## Trim34a – E3 ubiquitin-protein ligase TRIM34A, Mus musculus [Q99PP6]

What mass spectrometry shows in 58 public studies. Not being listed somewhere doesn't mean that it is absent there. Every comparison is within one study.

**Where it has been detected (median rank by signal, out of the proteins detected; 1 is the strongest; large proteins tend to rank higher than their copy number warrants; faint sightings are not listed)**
- B cells — no. 1500 of 6800 (2 studies, 1300 to 1700)
- fetal liver HSPCs — no. 1500 of 3300 (1 study)
- marginal zone B cells — no. 1900 of 4900 (1 study)
- splenic marginal zone B cells — no. 1900 of 4900 (1 study)
- naive CD4+ T cells — no. 1900 of 4200 (2 studies, 1800 to 2000)
- spleen B cells — no. 2400 of 5900 (2 studies, 2300 to 2600)
- peritoneal exudate cells — no. 2300 of 4700 (1 study)
- lymph node T cells — no. 2900 of 7000 (1 study)
- bone marrow-derived macrophages — no. 2900 of 6400 (4 studies, 2400 to 3700)
- activated B cells — no. 3300 of 7800 (2 studies, 2200 to 4400)
- CD4+ T cells — no. 3200 of 7100 (6 studies, 2700 to 3700)
- spinal cord macrophages — no. 3600 of 8400 (1 study)
- Th2 cells — no. 3400 of 7200 (1 study)
- peritoneal mast cells — no. 2800 of 4700 (1 study)
- cultured microglia — no. 3600 of 7000 (1 study)
- blood myeloid cells — no. 3600 of 6000 (1 study)
- CD8+ T cells — no. 3900 of 6900 (6 studies, 1300 to 5200)
- liver — no. 3600 of 5900 (6 studies, 1700 to 5900)
- activated CD4+ T cells — no. 3300 of 4800 (1 study)
- glomeruli — no. 4800 of 9700 (1 study)
- spleen — no. 4800 of 8300 (5 studies, 3300 to 6300)
- lung — no. 5300 of 9400 (2 studies, 4600 to 5900)
- mast cells — no. 4400 of 6600 (1 study)
- hepatocytes — no. 4600 of 7100 (2 studies, 4400 to 4800)
- microglia — no. 5100 of 8500 (2 studies, 4400 to 5800)
- T cells — no. 5200 of 7400 (1 study)

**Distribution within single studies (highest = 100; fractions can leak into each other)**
- kidney 100, liver 44, brain 31
- cultured microglia 100, microglia 19

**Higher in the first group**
- bone marrow-derived macrophages differentiated in vitro with M-CSF from C57BL/6J mice | LPS (10 ng/ml, 24 h) vs untreated | 1.5-fold (n=4)
- in vitro-differentiated OT-I effector cytotoxic T lymphocytes from mouse splenocytes | actinomycin D vs DMSO in anti-CD3-stimulated cells (4 h) | 4.3-fold (n=4)
- liver of mice | CDAHFD vs regular chow | 1.6-fold (n=6)
- mouse macrophages in culture | Neisseria OMVs (50 µg/mL, 24 h) vs PBS | 4-fold (n=3)
- macrophages differentiated in culture from mouse Hoxb8 progenitors with M-CSF | poly(I:C) (10 µg/ml, 24 h) vs untrained | 2-fold (n=4)
- mouse MH22a hepatoma cells | tirapazamine-resistant subline (kept in 5 µM tirapazamine) vs parental line | 1.8-fold (n=3)
- MutuDC dendritic cell line from mouse | CpG vs mock | 2.4-fold (n=3)
- pancreas of mice | cerulein-induced acute pancreatitis vs sham | quantified only in AP (n=6)
- spleen of C57BL/6J mice | 4 weeks vs 1 week of age | 4-fold (n=10)

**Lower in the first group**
- primary B cells from mouse lymph nodes | activated vs naive | 5-fold (n=3)
- B cells purified from lymph nodes of adult C57BL/6 mice | anti-CD40 + IL-4 (40 h) vs naive | 1.9-fold (n=3)
- B cells purified from lymph nodes of adult C57BL/6 mice | anti-IgM (40 h) vs naive | 4.4-fold (n=3)
- B cells purified from lymph nodes of adult C57BL/6 mice | anti-IgM + anti-CD40 (40 h) vs naive | 4-fold (n=3)
- B cells purified from lymph nodes of adult C57BL/6 mice | anti-IgM + anti-CD40 + IL-4 (40 h) vs naive | 8-fold (n=3)
- B cells purified from lymph nodes of adult C57BL/6 mice | anti-IgM + IL-4 (40 h) vs naive | 5.4-fold (n=3)
- primary CD4+ T cells from mice transduced with an empty vector | CD3/CD28 activation for 24 h vs non-stimulated, empty vector | 1.9-fold (n=4)
- primary CD4+ T cells from mice transduced with an empty vector | CD3/CD28 activation for 48 h vs non-stimulated, empty vector | 2.3-fold (n=4)
- CD8+ T cells from wild-type mice | CD3/CD28 stimulation for 48 h vs not stimulated, Foxk1 knockout | 3.3-fold (n=4)
- EpCAM+ colonic epithelial cells sorted from distal colon of C57BL/6 mice | wild-type C. rodentium-attached cells (6 dpi) vs uninfected | 1.4-fold (n=3)
- EpCAM+ colonic epithelial cells sorted from distal colon of C57BL/6 mice | CRM12 C. rodentium-attached cells (6 dpi) vs uninfected | 1.5-fold (n=3)
- Hoxb8-immortalized myeloid progenitors from C57BL/6 mice differentiated into macrophages in culture | CCDC134 knockout vs control sgRen | 1.6-fold (n=4)

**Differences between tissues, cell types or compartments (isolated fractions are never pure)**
- Mus musculus | kidney vs brain | 3.2-fold higher (n=2)
- Mus musculus nuclear extract | kidney vs liver, ZT4 | quantified only in Liver ZT4 (n=3)
- Mus musculus | pDC vs cDC1 | 2.9-fold higher (n=4)
- Mus musculus | pDC vs cDC2 | 1.6-fold lower (n=4)